Title: Proteins in skin mucus of pre-smolt Atlantic salmon fed a fishmeal and plant protein control diet (rows 1–215 of 861)

Skin mucus was scraped along the lateral line of pre-smolt Atlantic salmon reared in fresh water. The fish had been fed for seven weeks on a conventional reference diet based on fishmeal, soy protein concentrate, corn gluten, faba bean and fish oil, the control in a feeding trial of black soldier fly larvae as an alternative protein source. Soluble proteins were extracted from the mucus in a mild detergent buffer before digestion and analysis.

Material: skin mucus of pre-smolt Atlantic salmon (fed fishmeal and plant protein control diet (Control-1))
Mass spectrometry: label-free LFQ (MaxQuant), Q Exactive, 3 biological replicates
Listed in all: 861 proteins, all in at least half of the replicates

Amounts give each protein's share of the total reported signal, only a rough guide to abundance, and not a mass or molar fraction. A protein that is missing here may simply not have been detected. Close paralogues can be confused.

1. actb, Actin, cytoplasmic 1 [O42161]: 8.7%
2. A0A1S3PVV9: 5.9%
3. LOC106584171, Gelsolin [A0A1S3PAL0]: 4.3%
4. LOC106566974, Keratin, type II cytoskeletal cochleal [A0A1S3LJL6]: 2.7%
5. A0A1S3N816: 2.4%
6. LOC106587764, Keratin, type I cytoskeletal 13 isoform X2 [A0A1S3PW20]: 2.2%
7. LOC106597230, Mannose-specific lectin [A0A1S3QW80]: 2%
8. tf1/tf2, Serotransferrin-1 [P80426]: 1.7%
9. alb2, Albumin 2 [Q03156]: 1.6%
10. A0A1S3QZE9: 1.5%
11. A0A1S3R574: 1.5%
12. LOC100136573, Apolipoprotein A-I isoform X1 [A0A1S3NQ06]: 1.3%
13. ppia1, Peptidyl-prolyl cis-trans isomerase [B5DG94]: 1.1%
14. h2bk1, Histone H2B [A0A1S3LZ38]: 1%
15. H2A, Histone H2A [B5X851]: 0.98%
16. LOC106605687, Apolipoprotein A-II [A0A1S3RYP1]: 0.94%
17. h3f3a, Histone H3 [B5DG71]: 0.93%
18. APOA1, Apolipoprotein A-I [B5XBH3]: 0.89%
19. LOC106598932, Macrophage-capping protein [A0A1S3QZ97]: 0.86%
20. A0A1S3QG78: 0.81%
21. bhmt, Betaine--homocysteine S-methyltransferase 1 [B5DGE7]: 0.77%
22. TYB12, Thymosin beta [B5XAM0]: 0.75%
23. S10I, Protein S100 [B5XGX4]: 0.74%
24. G3P, Glyceraldehyde-3-phosphate dehydrogenase [B5X3K2]: 0.73%
25. A0A1S3QQA0: 0.72%
26. A0A1S3QDF5: 0.71%
27. LOC106587184, Lysine--tRNA ligase [A0A1S3PU49]: 0.69%
28. A0A1S3R432: 0.69%
29. P84408, Histone H1: 0.67%
30. TKT, Transketolase [B5X4R7]: 0.66%
31. EF1A2, Elongation factor 1-alpha [C0HAL2]: 0.66%
32. A0A1S3QXU8: 0.64%
33. TBB1, Tubulin beta chain [C0H808]: 0.62%
34. LOC106608552, Protein S100-P [A0A1S3SCC1]: 0.59%
35. TBA, Tubulin alpha chain [B5DH01]: 0.58%
36. LOC106564961, Keratin, type I cytoskeletal 13 [A0A1S3L7Q7]: 0.58%
37. EF2, Elongation factor 2 [C0HBD9]: 0.53%
38. LOC106572750, Keratin, type II cytoskeletal cochleal [A0A1S3MHY1]: 0.52%
39. LOC100136385, Hyperosmotic glycine rich protein [Q7ZYV6]: 0.51%
40. LOC106560322, Macrophage-capping protein [A0A1S3KJ37]: 0.5%
41. A0A1S3RQQ6: 0.47%
42. AGR2, Anterior gradient protein 2 homolog [Q2V6Q8]: 0.45%
43. A0A1S3S0W8: 0.44%
44. A0A1S3PJ79: 0.41%
45. HSP70, Heat shock cognate 70 kDa protein [B5X3U6]: 0.41%
46. COF2, Cofilin-2 [B5XB84]: 0.41%
47. A0A1S3MTC5: 0.4%
48. WDR1, WD repeat-containing protein 1 [B5X1Z0]: 0.39%
49. ALDOA, Fructose-bisphosphate aldolase [C0H9I1]: 0.39%
50. ywhab2, 14-3-3 protein beta/alpha-2 [B5DGB9]: 0.39%
51. LOC106582502, Guanylate-binding protein 1 [A0A1S3P0S8]: 0.38%
52. hsp90 beta, Heat shock protein 90-beta 1 [Q9W6K6]: 0.37%
53. SH3L3, SH3 domain-binding glutamic acid-rich-like protein 3 [B5X6G0]: 0.35%
54. LOC100196679, ATP synthase subunit beta [A0A1S3MVJ3]: 0.34%
55. LOC106600816, Keratin, type I cytoskeletal 13 [A0A1S3R829]: 0.34%
56. A0A1S3SNN4: 0.34%
57. LOC106612603, Alpha-actinin-4 isoform X3 [A0A1S3SYG7]: 0.33%
58. LOC106573099, Actin, alpha cardiac muscle 1-like [A0A1S3MJL1]: 0.32%
59. LOC106564960, Keratin, type I cytoskeletal 13 isoform X1 [A0A1S3L7N7]: 0.32%
60. LOC106609889, N-acetylneuraminate-9-phosphate synthase [A0A1S3SJ86]: 0.32%
61. ENOA, phosphopyruvate hydratase [B5X1B5]: 0.31%
62. LDHB, L-lactate dehydrogenase [B5X4K4]: 0.3%
63. LOC106595495, Complement C3 [A0A1S3QRL5]: 0.3%
64. LOC106570192, Tropomyosin alpha-3 chain isoform X8 [A0A1S3M3C2]: 0.3%
65. LOC106607311, Cytolysin RTX-A-like [A0A1S3S5L1]: 0.29%
66. A0A1S3QCU3: 0.28%
67. MSMB, Beta-microseminoprotein [B5XB38]: 0.28%
68. A0A1S3Q7M0: 0.28%
69. LOC100380669, Myosin-9 [A0A1S3S3V4]: 0.28%
70. A0A1S3KS48: 0.26%
71. AGR3, Anterior gradient protein 3 homolog [B5X704]: 0.25%
72. LOC106583604, Keratin, type II cytoskeletal 8 [A0A1S3P767]: 0.24%
73. PDIA3, Protein disulfide-isomerase [B5X1H7]: 0.24%
74. NDKA, Nucleoside diphosphate kinase [B5XCJ8]: 0.24%
75. LOC106568976, Macrophage-capping protein [A0A1S3LWQ4]: 0.24%
76. RL4A, 60S ribosomal protein L4-A [B5X3Q6]: 0.24%
77. LOC106587847, Keratin, type I cytoskeletal 13 [A0A1S3PWC1]: 0.24%
78. ASSY, Argininosuccinate synthase [B5XAP9]: 0.23%
79. tpi1b, Triosephosphate isomerase [B5DGL3]: 0.23%
80. cast, Calpastatin [A0A1S3P5U3]: 0.23%
81. A0A1S3QA98: 0.22%
82. ahsg2, Alpha-2-HS-glycoprotein 2 [A0A1S3R078]: 0.22%
83. LOC106605311, Lamin-A-like [A0A1S3RVF7]: 0.21%
84. 1433B, 14-3-3 protein theta [B5XDE4]: 0.21%
85. LOC106589959, calpain-2 [A0A1S3Q7N2]: 0.21%
86. CALM, Calmodulin [B5DGN6]: 0.2%
87. A0A1S3QJS3: 0.2%
88. CAP1, Adenylyl cyclase-associated protein [B5X2E1]: 0.2%
89. ANXA5, Annexin [B5XAE0]: 0.2%
90. hpxa, Hemopexin [A0A1S3PQV6]: 0.2%
91. TYBA, Thymosin beta [B5X5D9]: 0.19%
92. A0A1S3R0U0: 0.19%, detected in 2 of 3
93. A0A1S3N5V4: 0.19%
94. LOC106606967, Rho GDP-dissociation inhibitor 1 [A0A1S3S3L0]: 0.19%
95. anxa4, Annexin [A0A1S3L6C5]: 0.19%
96. ALDR, aldose reductase [B5X9C6]: 0.19%
97. LOC106563481, Peroxiredoxin-5 [A0A1S3L0Y0]: 0.19%
98. LOC106564908, Envoplakin [A0A1S3L7U5]: 0.18%
99. LOC106611445, Deoxyribonuclease [A0A1S3SS04]: 0.18%
100. TACD2, Tumor-associated calcium signal transducer 2 [B5XFC3]: 0.18%
101. FKB1A, peptidylprolyl isomerase [C0H7R0]: 0.18%
102. fetub, Fetuin B [A0A1S3KK24]: 0.17%
103. LOC106600554, Cold-inducible RNA-binding protein B isoform X5 [A0A1S3R6K9]: 0.17%
104. ANXA1, Annexin [B5XCU8]: 0.16%
105. p4hb, Protein disulfide-isomerase [A0A1S3PX04]: 0.16%
106. LOC106589908, Annexin [A0A1S3Q7A6]: 0.16%
107. LOC106607309, Bryoporin isoform X2 [A0A1S3S5K4]: 0.16%
108. RS6, 40S ribosomal protein S6 [B5DGY9]: 0.16%
109. LOC106612300, Glutamine amidotransferase-like class 1 domain-containing protein 3, mitochondrial [A0A1S3SWU6]: 0.16%
110. LEG3, Galectin [B5X815]: 0.16%
111. A0A1S3P8F1: 0.15%
112. GDIB, Rab GDP dissociation inhibitor [B5X1S6]: 0.15%
113. rps8, 40S ribosomal protein S8 [B5DGK7]: 0.15%
114. PPIA, Peptidyl-prolyl cis-trans isomerase [B9EPT4]: 0.15%
115. GRP78, Endoplasmic reticulum chaperone BIP [B5X397]: 0.14%
116. rps7, 40S ribosomal protein S7 [B5DGA0]: 0.14%
117. ahcy, adenosylhomocysteinase [B5DGE0]: 0.14%
118. LOC100380384, Major vault protein [A0A1S3P920]: 0.14%
119. PROF2, Profilin [C0H9Y5]: 0.14%
120. LOC106585012, Transitional endoplasmic reticulum ATPase [A0A1S3PEV6]: 0.14%
121. LOC106587214, Pyruvate kinase [A0A1S3PUG3]: 0.14%
122. HMGB2, High mobility group protein B2 [B9EPL7]: 0.14%
123. LOC100380643, Filamin-A isoform X4 [A0A1S3LFJ9]: 0.13%
124. MYL6, Myosin light polypeptide 6 [B5XDR4]: 0.13%
125. 143B1, 14-3-3 protein beta/alpha-1 [B5XCY4]: 0.13%
126. LOC106561706, Endoplasmin [A0A1S3KS25]: 0.13%
127. LOC106612693, Echinoderm microtubule-associated protein-like 2 isoform X3 [A0A1S3SZ20]: 0.13%
128. RL11, Large ribosomal subunit protein uL5 [B5XE05]: 0.13%
129. A0A1S3R9L4: 0.13%
130. apoc1, Apolipoprotein C-I [A0A1S3N6L4]: 0.13%
131. LOC106566972, Keratin, type I cytoskeletal 18 isoform X1 [A0A1S3LJY3]: 0.13%
132. K2C8, Keratin, type II cytoskeletal 8 [B5X320]: 0.13%
133. RL10, 60S ribosomal protein L10 [B5X6D3]: 0.13%
134. TALDO, Transaldolase [B9EM17]: 0.13%
135. DHE3, Glutamate dehydrogenase 1, mitochondrial [C0HA51]: 0.13%
136. LOC106564685, Myosin-9 [A0A1S3L5Z5]: 0.13%
137. RL7A, 60S ribosomal protein L7a [C0H8F1]: 0.12%
138. LOC106570892, Annexin [A0A1S3M7G8]: 0.12%
139. rpl13, 60S ribosomal protein L13 [B5DGD9]: 0.12%
140. LOC106569874, Protein S100-A13 [A0A1S3M1Y7]: 0.12%
141. RS21, 40S ribosomal protein S21 [B5X5Z0]: 0.12%
142. rs4, 40S ribosomal protein S4 [M4V3H0]: 0.12%
143. LOC106581950, Large ribosomal subunit protein uL2 [B5DGW7]: 0.12%
144. A0A1S3QHF9: 0.12%
145. tuba8l2, Tubulin alpha chain [B5DGE8]: 0.12%
146. PRDX1, Peroxiredoxin-1 [B5XBY3]: 0.11%
147. rps2, Small ribosomal subunit protein uS5 [B5DGA8]: 0.11%
148. RS19, Small ribosomal subunit protein eS19 [B5XDA8]: 0.11%
149. GSTP1, Glutathione S-transferase [B5XGZ2]: 0.11%
150. cmpk, UMP-CMP kinase [A0A1S3LWA8]: 0.11%
151. ran, GTP-binding nuclear protein Ran [Q9YGC0]: 0.11%
152. ROA1, Heterogeneous nuclear ribonucleoprotein A1 [C0H8N3]: 0.11%, detected in 2 of 3
153. CRIP1, Cysteine-rich protein 1 [B5X5E7]: 0.1%
154. RL3, Large ribosomal subunit protein uL3 [B5X7J4]: 0.1%
155. rps3a, Small ribosomal subunit protein eS1 [B5DGL6]: 0.1%
156. CPNS1, Calpain small subunit 1 [B5X6W1]: 0.1%
157. LOC106580396, Tropomyosin alpha-1 chain [A0A1S3NP20]: 0.1%
158. rpl17, Large ribosomal subunit protein uL22 [B5DGH7]: 0.1%
159. LOC106607585, Ezrin [A0A1S3S723]: 0.1%
160. scel, Sciellin isoform X3 [A0A1S3NVH6]: 0.1%
161. atp5a1, ATP synthase subunit alpha [B5DG78]: 0.099%
162. apoa2, Apolipoprotein A-II [A0A1S3N7Q2]: 0.099%
163. ALDOB, Fructose-bisphosphate aldolase [O73866]: 0.098%
164. G6PI, Glucose-6-phosphate isomerase [C0H9M4]: 0.097%
165. LOC106603334, Plastin-3 [A0A1S3RKM1]: 0.097%
166. A0A1S3SV08: 0.097%
167. gnb2l1, Small ribosomal subunit protein RACK1 [B5DFX3]: 0.096%
168. HBA4, Hemoglobin subunit alpha-4 [B5X746]: 0.095%
169. A0A1S3KVA9: 0.094%
170. LOC106586112, Actin-related protein 3 [A0A1S3PL98]: 0.094%
171. rpl5a, Large ribosomal subunit protein uL18 [B5DGH0]: 0.093%
172. LOC106607006, Elongation factor 1-alpha [A0A1S3S445]: 0.093%
173. LOC106577905, RNA helicase [A0A1S3N962]: 0.092%
174. H2AW, Core histone macro-H2A [B9EN25]: 0.092%
175. PPIB, Peptidyl-prolyl cis-trans isomerase [B5X8F5]: 0.092%
176. RL14, Large ribosomal subunit protein eL14 [C0H7P0]: 0.092%
177. LOC106565226, Keratin, type II cytoskeletal 8 [A0A1S3L9R8]: 0.091%
178. RL18, 60S ribosomal protein L18 [B5XCY0]: 0.091%
179. A0A1S3R169: 0.091%
180. ncl, Nucleolin [A0A1S3MQ74]: 0.09%
181. RLA2, Large ribosomal subunit protein P2 [B5DGW8]: 0.089%
182. DHCA, carbonyl reductase (NADPH) [B5XGN3]: 0.088%
183. cotl1, Coactosin-like protein [A0A1S3MNM7]: 0.088%
184. rps12, 40S ribosomal protein S12 [B5DGG8]: 0.087%
185. A0A1S3QHJ8: 0.087%
186. SYAC, Alanine--tRNA ligase [B5X2C6]: 0.087%
187. RL21, Large ribosomal subunit protein eL21 [B5DGV5]: 0.087%
188. CDC42, Cell division control protein 42 homolog [B5X2M9]: 0.086%
189. CAPZB, F-actin-capping protein subunit beta [B5X3R3]: 0.085%
190. RS14, Small ribosomal subunit protein uS11 [B5DGX1]: 0.085%
191. MDHC, Malate dehydrogenase [C0H820]: 0.085%
192. A0A1S3QF76: 0.084%
193. RL24, Large ribosomal subunit protein eL24 [B5X748]: 0.084%
194. A0A1S3KSM7: 0.084%
195. PLAK, Junction plakoglobin [B5X4L1]: 0.084%
196. S10AG, S100-A16 [B5XDV1]: 0.083%
197. alb1, Albumin 1 [P21848]: 0.082%
198. hpxb, Hemopexin [A0A1S3MVQ2]: 0.08%
199. ANX11, Annexin [B5X1W5]: 0.08%
200. rpsa, Small ribosomal subunit protein uS2 [B5DGB6]: 0.078%
201. RS11, Small ribosomal subunit protein uS17 [Q9DF27]: 0.078%
202. LOC106612458, Serine/threonine-protein phosphatase 2A 65 kDa regulatory subunit A beta isoform isoform X1 [A0A1S3SXL9]: 0.077%
203. rps20, Small ribosomal subunit protein uS10 [B5DGK9]: 0.076%
204. LOC106580827, TRPM8 channel-associated factor homolog [A0A1S3NQR7]: 0.075%
205. gmds, GDP-mannose 4,6 dehydratase [A0A1S3KJC7]: 0.075%
206. RS28, Small ribosomal subunit protein eS28 [B5XA03]: 0.074%
207. LOC106608675, Macrophage-capping protein [A0A1S3SD33]: 0.074%
208. ASNS, Asparagine synthetase [glutamine-hydrolyzing] [B5X2U4]: 0.074%
209. GDIR, Rho GDP-dissociation inhibitor 1 [B5X2E5]: 0.073%
210. TAGL, Transgelin [B5X7F2]: 0.073%
211. LOC106584198, Elongation factor 1-delta isoform X3 [A0A1S3PAL1]: 0.072%
212. PSA5, Proteasome subunit alpha type [B5X9F8]: 0.072%
213. UBIQ, Ubiquitin-ribosomal protein eS31 fusion protein [B9ELE8]: 0.071%
214. dspa, Desmoplakin isoform X1 [A0A1S3LXV6]: 0.071%
215. LOC106566973, Keratin, type II cytoskeletal 8 [A0A1S3LJL5]: 0.071%

Cytoskeletal and actin-regulating proteins such as actin, gelsolin, macrophage-capping protein, thymosin beta and cofilin rank highly, alongside type I and type II keratins from the epidermis. Serotransferrin, albumin and apolipoproteins A-I and A-II are also prominent; these plasma proteins occur in fish mucus, but some may come from blood or tissue fluid picked up during scraping. A mannose-specific lectin and anterior gradient protein 2, associated with mucosal defence and mucus-secreting cells, are among the more abundant proteins, and several highly ranked entries carry no descriptive name.